# Arabidopsis thaliana FAO4B, Long-chain-alcohol oxidase FAO4B [Q94BP3]

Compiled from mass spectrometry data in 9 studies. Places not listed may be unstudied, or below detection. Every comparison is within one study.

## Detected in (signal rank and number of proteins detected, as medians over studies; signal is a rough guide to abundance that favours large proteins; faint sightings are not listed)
* root  no. 2800 of 6600 (5 studies, 2200 to 4400)

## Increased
* pNHP1 line vs wild type [leaves of 28-day-old Arabidopsis thaliana plants]: quantified only in pNHP1 (n=3)
* pNHP2 line vs wild type [leaves of 28-day-old Arabidopsis thaliana plants]: quantified only in pNHP2 (n=3)
* 150 mM NaCl for 2 days vs untreated, in Col-0 [seedlings of Arabidopsis thaliana Col-0]: 2.6x (n=3)
* snap33-1 mutant vs wild type [12-day-old Arabidopsis thaliana seedlings]: 3.8x (n=3)
* nitrogen starvation vs control with nitrogen, in atg8 nine-gene mutant [Arabidopsis thaliana plants]: 2.7x (n=4)